## Oryza sativa OsJ_21501 (Uncharacterized protein)

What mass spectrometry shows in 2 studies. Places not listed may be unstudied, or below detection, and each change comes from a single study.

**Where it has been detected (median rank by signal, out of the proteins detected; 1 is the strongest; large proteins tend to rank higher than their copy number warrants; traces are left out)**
seed	rank 3500 of 6000 (1 study)
leaf	rank 4900 of 7500 (1 study)

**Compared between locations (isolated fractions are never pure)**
Oryza sativa | seed vs leaf | quantified only in seed (n=3)